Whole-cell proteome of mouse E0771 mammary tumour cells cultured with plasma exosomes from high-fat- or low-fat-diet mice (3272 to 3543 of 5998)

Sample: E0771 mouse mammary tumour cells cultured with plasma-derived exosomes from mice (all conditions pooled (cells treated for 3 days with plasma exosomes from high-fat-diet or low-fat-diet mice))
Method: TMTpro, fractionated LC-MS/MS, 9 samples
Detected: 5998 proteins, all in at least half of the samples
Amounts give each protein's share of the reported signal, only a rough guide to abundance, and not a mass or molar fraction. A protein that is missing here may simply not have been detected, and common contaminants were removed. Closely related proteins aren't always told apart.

3272. Peregrin (Brpf1)  42 ppm
3273. Protein Hikeshi (Hikeshi)  42 ppm
3274. Arf-GAP domain and FG repeat-containing protein 2 (Agfg2)  42 ppm
3275. High mobility group protein HMG-I/HMG-Y (Hmga1)  42 ppm
3276. Sorting nexin-8 (Snx8)  42 ppm
3277. Phosphatidate phosphatase LPIN2 (Lpin2)  42 ppm
3278. Mitochondrial 2-oxoglutarate/malate carrier protein (Slc25a11)  42 ppm
3279. tRNA methyltransferase 10 homolog C (Trmt10c)  42 ppm
3280. Lysine-specific demethylase PHF2 (Phf2)  42 ppm
3281. Spermatogenesis-defective protein 39 homolog (Vipas39)  42 ppm
3282. Echinoderm microtubule-associated protein-like 3 (Eml3)  42 ppm
3283. SLAIN motif-containing protein 2 (Slain2)  42 ppm
3284. Probable cytosolic iron-sulfur protein assembly protein CIAO1 (Ciao1)  42 ppm
3285. Cell division cycle-associated protein 3 (Cdca3)  42 ppm
3286. DnaJ homolog subfamily C member 10 (Dnajc10)  42 ppm
3287. Pleckstrin homology domain-containing family A member 1 (Plekha1)  42 ppm
3288. WAP four-disulfide core domain protein 2 (Wfdc2)  42 ppm
3289. Poly [ADP-ribose] polymerase 2 (Parp2)  42 ppm
3290. Forkhead box protein P4 (Foxp4)  42 ppm
3291. Serine--tRNA ligase, mitochondrial (Sars2)  42 ppm
3292. Putative Polycomb group protein ASXL2 (Asxl2)  41 ppm
3293. Protein Abitram (Abitram)  41 ppm
3294. Zinc finger protein 609 (Znf609)  41 ppm
3295. H(+)/Cl(-) exchange transporter 7 (Clcn7)  41 ppm
3296. Metalloproteinase inhibitor 2 (Timp2)  41 ppm
3297. Ubiquitin carboxyl-terminal hydrolase 1 (Usp1)  41 ppm
3298. Protein ecdysoneless homolog (Ecd)  41 ppm
3299. Protein NEDD1 (Nedd1)  41 ppm
3300. Vitamin K-dependent gamma-carboxylase (Ggcx)  41 ppm
3301. Geminin (Gmnn)  41 ppm
3302. F-box only protein 30 (Fbxo30)  41 ppm
3303. Testis-expressed protein 30 (Tex30)  41 ppm
3304. Kelch-like protein 9 (Klhl9/Klhl13)  41 ppm
3305. Cytochrome c oxidase subunit 7C, mitochondrial (Cox7c)  41 ppm
3306. Mediator of RNA polymerase II transcription subunit 4 (Med4)  41 ppm
3307. Putative ribosome-binding factor A, mitochondrial (Rbfa)  41 ppm
3308. NADH dehydrogenase [ubiquinone] 1 alpha subcomplex subunit 13 (Ndufa13)  41 ppm
3309. Ubiquitin-conjugating enzyme E2 variant 3 (Uevld)  41 ppm
3310. Retinoic acid-induced protein 3 (Gprc5a)  41 ppm
3311. Sulfhydryl oxidase 2 (Qsox2)  41 ppm
3312. Rab-like protein 6 (Rabl6)  41 ppm
3313. PCI domain-containing protein 2 (Pcid2)  41 ppm
3314. Cytochrome c oxidase subunit 2 (Mtco2)  41 ppm
3315. Large ribosomal subunit protein uL16m (Mrpl16)  41 ppm
3316. Deoxyhypusine hydroxylase (Dohh)  41 ppm
3317. PHD finger protein 12 (Phf12)  41 ppm
3318. 7-methylguanosine phosphate-specific 5'-nucleotidase (Nt5c3b)  41 ppm
3319. Signal transducer and activator of transcription 5B (Stat5b/Stat5a)  41 ppm
3320. Vacuolar protein sorting-associated protein 37A (Vps37a)  41 ppm
3321. Polyhomeotic-like protein 2 (Phc2)  41 ppm
3322. RAD51-associated protein 1 (Rad51ap1)  41 ppm
3323. Leucine-rich repeat-containing protein 1 (Lrrc1)  41 ppm
3324. Ribosomal protein S6 kinase alpha-1 (Rps6ka1)  41 ppm
3325. Threonylcarbamoyladenosine tRNA methylthiotransferase (Cdkal1)  41 ppm
3326. Neuroplastin (Nptn)  40 ppm
3327. Actin-histidine N-methyltransferase (Setd3)  40 ppm
3328. Carnosine N-methyltransferase (Carnmt1)  40 ppm
3329. MLV-related proviral Env polyprotein (P10404)  40 ppm
3330. 2-oxoisovalerate dehydrogenase subunit alpha, mitochondrial (Bckdha)  40 ppm
3331. Dynein light chain roadblock-type 1 (Dynlrb1)  40 ppm
3332. Phosphoinositide 3-kinase regulatory subunit 4 (Pik3r4)  40 ppm
3333. MAP kinase-activating death domain protein (Madd)  40 ppm
3334. Protein deacetylase HDAC6 (Hdac6)  40 ppm
3335. Cell cycle control protein 50A (Tmem30a)  40 ppm
3336. Homeobox protein Rhox5 (Rhox5)  40 ppm
3337. POZ (BTB) and AT hook-containing zinc finger 1 (Patz1)  40 ppm
3338. Mitochondrial import inner membrane translocase subunit Tim23 (Timm23)  40 ppm
3339. NEDD4 family-interacting protein 1 (Ndfip1)  40 ppm
3340. Actin filament-associated protein 1 (Afap1)  40 ppm
3341. Protein FAM193A (Fam193a)  40 ppm
3342. CD2 antigen cytoplasmic tail-binding protein 2 (Cd2bp2)  40 ppm
3343. DnaJ homolog subfamily C member 11 (Dnajc11)  40 ppm
3344. Ras and Rab interactor 1 (Rin1)  40 ppm
3345. Mitogen-activated protein kinase kinase kinase 2 (Map3k2/Map3k3)  40 ppm
3346. Large ribosomal subunit protein mL62 (Mrpl58)  40 ppm
3347. Valine--tRNA ligase, mitochondrial (Vars2)  40 ppm
3348. Mitogen-activated protein kinase 7 (Mapk7)  40 ppm
3349. Protein FAM3C (Fam3c)  40 ppm
3350. Histone acetyltransferase KAT8 (Kat8)  40 ppm
3351. Negative elongation factor B (Nelfb)  40 ppm
3352. Rab5 GDP/GTP exchange factor (Rabgef1)  40 ppm
3353. Upstream-binding protein 1 (Ubp1)  40 ppm
3354. Inhibitor of growth protein 5 (Ing5)  40 ppm
3355. Fructose-2,6-bisphosphatase TIGAR (Tigar)  40 ppm
3356. AT-rich interactive domain-containing protein 4B (Arid4b)  40 ppm
3357. Programmed cell death protein 4 (Pdcd4)  40 ppm
3358. Pituitary tumor-transforming gene 1 protein-interacting protein (Pttg1ip)  40 ppm
3359. Phosphatidylinositol-binding clathrin assembly protein (Picalm)  40 ppm
3360. Protoheme IX farnesyltransferase, mitochondrial (Cox10)  40 ppm
3361. Protein NPAT (Npat)  40 ppm
3362. Histidine--tRNA ligase, mitochondrial (Hars2)  40 ppm
3363. E3 ubiquitin-protein ligase PPP1R11 (Ppp1r11)  40 ppm
3364. E3 ubiquitin-protein ligase RNF19A (Rnf19a)  39 ppm
3365. Kinesin-like protein KIF18B (Kif18b)  39 ppm
3366. Epithelial discoidin domain-containing receptor 1 (Ddr1)  39 ppm
3367. Tubulin-specific chaperone C (Tbcc)  39 ppm
3368. Glucosamine-6-phosphate deaminase 1 (Gnpda1)  39 ppm
3369. Ephrin type-B receptor 4 (Ephb4)  39 ppm
3370. AMP deaminase 3 (Ampd3)  39 ppm
3371. Heat shock 70 kDa protein 13 (Hspa13)  39 ppm
3372. Apoptosis-stimulating of p53 protein 2 (Tp53bp2)  39 ppm
3373. Lysosomal alpha-mannosidase (Man2b1)  39 ppm
3374. MARCKS-related protein (Marcksl1)  39 ppm
3375. Vacuolar protein sorting-associated protein 28 homolog (Vps28)  39 ppm
3376. Protein ECT2 (Ect2)  39 ppm
3377. CCAAT/enhancer-binding protein beta (Cebpb)  39 ppm
3378. Cell cycle progression protein 1 (Ccpg1)  39 ppm
3379. RNA-binding region-containing protein 3 (Rnpc3)  39 ppm
3380. SUZ RNA-binding domain-containing (Szrd1)  39 ppm
3381. Inositol hexakisphosphate and diphosphoinositol-pentakisphosphate kinase 2 (Ppip5k2)  39 ppm
3382. ATP-dependent (S)-NAD(P)H-hydrate dehydratase (Naxd)  39 ppm
3383. HEAT repeat-containing protein 5A (Heatr5a)  39 ppm
3384. tRNA-dihydrouridine(20) synthase [NAD(P)+]-like (Dus2)  39 ppm
3385. N-lysine methyltransferase SETD6 (Setd6)  39 ppm
3386. Charged multivesicular body protein 2b (Chmp2b)  39 ppm
3387. Phosphopantothenate--cysteine ligase (Ppcs)  39 ppm
3388. E3 ubiquitin-protein ligase TRIM35 (Trim35)  39 ppm
3389. Splicing factor ESS-2 homolog (Ess2)  39 ppm
3390. Tyrosine-protein phosphatase non-receptor type 12 (Ptpn12)  39 ppm
3391. Roquin-1 (Rc3h1)  39 ppm
3392. Nuclear pore complex protein Nup160 (Nup160)  39 ppm
3393. Leucine-rich repeat-containing protein 58 (Lrrc58)  39 ppm
3394. GPN-loop GTPase 1 (Gpn1)  39 ppm
3395. Beta-adrenergic receptor kinase 1 (Grk2)  39 ppm
3396. Serine/threonine-protein kinase 4 (Stk4)  39 ppm
3397. Protein EFR3 homolog A (Efr3a)  39 ppm
3398. Condensin-2 complex subunit G2 (Ncapg2)  39 ppm
3399. Zinc finger CCHC domain-containing protein 2 (Zcchc2)  39 ppm
3400. Thymosin beta-4 (Tmsb4x)  39 ppm
3401. ATP-dependent DNA helicase Q4 (Recql4)  39 ppm
3402. Presenilin-1 (Psen1)  39 ppm
3403. Serine/threonine-protein kinase RIO3 (Riok3)  39 ppm
3404. RUN and FYVE domain-containing protein 2 (Rufy2)  39 ppm
3405. Ephrin-B1 (Efnb1)  39 ppm
3406. Breast cancer type 2 susceptibility protein homolog (Brca2)  38 ppm
3407. Lipoyl synthase, mitochondrial (Lias)  38 ppm
3408. ATP-dependent RNA helicase SUPV3L1, mitochondrial (Supv3l1)  38 ppm
3409. rRNA-processing protein FCF1 homolog (Fcf1)  38 ppm
3410. Adaptin ear-binding coat-associated protein 1 (Necap1)  38 ppm
3411. Glomulin (Glmn)  38 ppm
3412. Histone deacetylase complex subunit SAP130 (Sap130)  38 ppm
3413. Ferrochelatase, mitochondrial (Fech)  38 ppm
3414. Ubiquitin-like-conjugating enzyme ATG3 (Atg3)  38 ppm
3415. REST corepressor 3 (Rcor3)  38 ppm
3416. Ras GTPase-activating protein 3 (Rasa3)  38 ppm
3417. Ribosomal protein S6 kinase alpha-3 (Rps6ka3)  38 ppm
3418. DnaJ homolog subfamily C member 24 (Dnajc24)  38 ppm
3419. Cytoplasmic polyadenylation element-binding protein 4 (Cpeb4)  38 ppm
3420. U5 small nuclear ribonucleoprotein 40 kDa protein (Snrnp40)  38 ppm
3421. Peptidyl-prolyl cis-trans isomerase NIMA-interacting 4 (Pin4)  38 ppm
3422. Acyl-protein thioesterase 2 (Lypla2)  38 ppm
3423. Nuclear protein AMMECR1 (Ammecr1)  38 ppm
3424. Sacsin (Sacs)  38 ppm
3425. DNA repair endonuclease XPF (Ercc4)  38 ppm
3426. Protein archease (Zbtb8os)  38 ppm
3427. Leucine-rich repeat-containing protein 15 (Lrrc15)  38 ppm
3428. Cullin-associated NEDD8-dissociated protein 2 (Cand2)  38 ppm
3429. Solute carrier family 12 member 2 (Slc12a2)  38 ppm
3430. Polypyrimidine tract-binding protein 3 (Ptbp3)  38 ppm
3431. Ankyrin-3 (Ank3)  38 ppm
3432. Cysteine and glycine-rich protein 2 (Csrp2)  38 ppm
3433. SPRY domain-containing protein 7 (Spryd7)  38 ppm
3434. Large ribosomal subunit protein bL21m (Mrpl21)  38 ppm
3435. Charged multivesicular body protein 3 (Chmp3)  37 ppm
3436. WD repeat-containing protein 44 (Wdr44)  37 ppm
3437. Methanethiol oxidase (Selenbp1/Selenbp2)  37 ppm
3438. Activating signal cointegrator 1 (Trip4)  37 ppm
3439. Pre-mRNA-splicing factor 38A (Prpf38a)  37 ppm
3440. Glycerol-3-phosphate dehydrogenase 1-like protein (Gpd1l)  37 ppm
3441. THO complex subunit 7 homolog (Thoc7)  37 ppm
3442. Vinexin (Sorbs3)  37 ppm
3443. Putative RNA polymerase II subunit B1 CTD phosphatase Rpap2 (Rpap2)  37 ppm
3444. Nonsense-mediated mRNA decay factor SMG9 (Smg9)  37 ppm
3445. Large ribosomal subunit protein mL65 (Mrps30)  37 ppm
3446. Vacuolar protein sorting-associated protein 45 (Vps45)  37 ppm
3447. Aftiphilin (Aftph)  37 ppm
3448. ADP-ribosylation factor-like protein 2 (Arl2)  37 ppm
3449. Large ribosomal subunit protein bL9m (Mrpl9)  37 ppm
3450. Paired mesoderm homeobox protein 1 (Prrx1/Prrx2/Drgx/…)  37 ppm
3451. Centrosomal protein of 85 kDa (Cep85)  37 ppm
3452. Transportin-2 (Tnpo2)  37 ppm
3453. Tumor necrosis factor receptor superfamily member 1B (Tnfrsf1b)  37 ppm
3454. Histone lysine acetyltransferase CREBBP (Crebbp)  37 ppm
3455. Vacuolar protein sorting-associated protein 53 homolog (Vps53)  37 ppm
3456. Plexin-D1 (Plxnd1)  37 ppm
3457. Thioredoxin, mitochondrial (Txn2)  37 ppm
3458. WD repeat-containing protein 55 (Wdr55)  37 ppm
3459. Integrator complex subunit 14 (Ints14)  37 ppm
3460. Drebrin (Dbn1)  37 ppm
3461. MMS19 nucleotide excision repair protein homolog (Mms19)  37 ppm
3462. Small ribosomal subunit protein mS33 (Mrps33)  37 ppm
3463. TSC22 domain family protein 4 (Tsc22d4)  37 ppm
3464. Phosphatidylinositol 4-phosphate 5-kinase type-1 alpha (Pip5k1a)  37 ppm
3465. tRNA wybutosine-synthesizing protein 5 (Tyw5)  37 ppm
3466. RNA 3'-terminal phosphate cyclase-like protein (Rcl1)  37 ppm
3467. Ubiquinol-cytochrome c reductase complex assembly factor 1 (Uqcc1)  37 ppm
3468. Neurosecretory protein VGF (Vgf)  37 ppm
3469. G protein pathway suppressor 2 (Gps2)  37 ppm
3470. Tryptophan--tRNA ligase, mitochondrial (Wars2)  37 ppm
3471. Acyl-CoA-binding domain-containing protein 6 (Acbd6)  37 ppm
3472. Vacuolar ATPase assembly protein VMA12 (Vma12)  37 ppm
3473. Anaphase-promoting complex subunit CDC26 (Cdc26)  37 ppm
3474. Nucleolysin TIAR (Tial1)  37 ppm
3475. Bcl-2-like protein 13 (Bcl2l13)  37 ppm
3476. FK506-binding protein-like (Fkbpl)  37 ppm
3477. Long-chain fatty acid transport protein 4 (Slc27a4)  37 ppm
3478. SURP and G-patch domain-containing protein 2 (Sugp2)  37 ppm
3479. Small ribosomal subunit protein mS34 (Mrps34)  37 ppm
3480. Protein PIMREG (Pimreg)  37 ppm
3481. E3 ubiquitin-protein ligase RING1 (Ring1)  37 ppm
3482. Methionine--tRNA ligase, mitochondrial (Mars2)  37 ppm
3483. ARF GTPase-activating protein GIT2 (Git2)  37 ppm
3484. BAG family molecular chaperone regulator 1 (Bag1)  36 ppm
3485. C-terminal-binding protein 1 (Ctbp1)  36 ppm
3486. Disintegrin and metalloproteinase domain-containing protein 15 (Adam15)  36 ppm
3487. Ceramide synthase 2 (Cers2)  36 ppm
3488. Zinc finger transcription factor Trps1 (Trps1)  36 ppm
3489. Copper-transporting ATPase 1 (Atp7a)  36 ppm
3490. Zinc finger C3HC-type protein 1 (Zc3hc1)  36 ppm
3491. Zinc finger protein OZF (Znf146)  36 ppm
3492. Zinc finger homeobox protein 3 (Zfhx3)  36 ppm
3493. Large ribosomal subunit protein uL29m (Mrpl47)  36 ppm
3494. Phosphatidylinositol-3-phosphate phosphatase MTMR1 (Mtmr1)  36 ppm
3495. Vang-like protein 1 (Vangl1)  36 ppm
3496. StAR-related lipid transfer protein 5 (Stard5)  36 ppm
3497. Protein mono-ADP-ribosyltransferase PARP4 (Parp4)  36 ppm
3498. DNA fragmentation factor subunit alpha (Dffa)  36 ppm
3499. DNA endonuclease RBBP8 (Rbbp8)  36 ppm
3500. Proline and serine-rich protein 1 (Proser1)  36 ppm
3501. FHF complex subunit HOOK interacting protein 2A (Fhip2a)  36 ppm
3502. Lysine-specific demethylase 5C (Kdm5c)  36 ppm
3503. Protein NDRG1 (Ndrg1)  36 ppm
3504. Glypican-1 (Gpc1)  36 ppm
3505. Bromo adjacent homology domain-containing 1 protein (Bahd1)  36 ppm
3506. Transmembrane emp24 domain-containing protein 2 (Tmed2)  36 ppm
3507. Polyglutamine-binding protein 1 (Pqbp1)  36 ppm
3508. Protein HEXIM2 (Hexim2)  36 ppm
3509. Glycine cleavage system H protein, mitochondrial (Gcsh)  36 ppm
3510. Coiled-coil domain-containing protein 50 (Ccdc50)  36 ppm
3511. Casein kinase I isoform alpha (Csnk1a1)  36 ppm
3512. Replication protein A 14 kDa subunit (Rpa3)  36 ppm
3513. Pyruvate dehydrogenase protein X component, mitochondrial (Pdhx)  36 ppm
3514. Prostaglandin E synthase (Ptges)  36 ppm
3515. Thioredoxin-related transmembrane protein 4 (Tmx4)  36 ppm
3516. IST1 homolog (Ist1)  36 ppm
3517. Serine/threonine-protein kinase Nek1 (Nek1)  36 ppm
3518. Transmembrane protein 201 (Tmem201)  36 ppm
3519. Clusterin (Clu)  36 ppm
3520. Zinc finger protein 687 (Znf687)  36 ppm
3521. Leucine-rich repeat and WD repeat-containing protein 1 (LRWD1)  36 ppm
3522. Acyl-coenzyme A thioesterase 13 (Acot13)  36 ppm
3523. GDNF-inducible zinc finger protein 1 (Gzf1)  36 ppm
3524. Ribonuclease P protein subunit p40 (Rpp40)  36 ppm
3525. Methylcrotonoyl-CoA carboxylase beta chain, mitochondrial (Mccc2)  36 ppm
3526. Lymphocyte antigen 6C1 (Ly6c1/Ly6c2)  36 ppm
3527. GDP-mannose 4,6 dehydratase (Gmds)  36 ppm
3528. Tyrosine--tRNA ligase, mitochondrial (Yars2)  36 ppm
3529. Cytochrome b-c1 complex subunit 8 (Uqcrq)  36 ppm
3530. Protein HTATIP2 (Htatip2)  36 ppm
3531. Exocyst complex component 3 (Exoc3)  36 ppm
3532. Chromodomain-helicase-DNA-binding protein 1-like (Chd1l)  36 ppm
3533. Protoporphyrinogen oxidase (Ppox)  36 ppm
3534. Glycosaminoglycan xylosylkinase (Fam20b)  36 ppm
3535. Probable E3 ubiquitin-protein ligase HERC4 (Herc4)  36 ppm
3536. tRNA-splicing endonuclease subunit Sen2 (Tsen2)  36 ppm
3537. Geranylgeranyl pyrophosphate synthase (Ggps1)  36 ppm
3538. Carboxypeptidase D (Cpd)  36 ppm
3539. Sodium/myo-inositol cotransporter (Slc5a3)  36 ppm
3540. Probable E3 ubiquitin-protein ligase IRF2BPL (Irf2bpl)  36 ppm
3541. Chromodomain-helicase-DNA-binding protein 7 (Chd7)  36 ppm
3542. TNF receptor-associated factor 2 (Traf2)  36 ppm
3543. Protein O-glucosyltransferase 2 (Poglut2)  36 ppm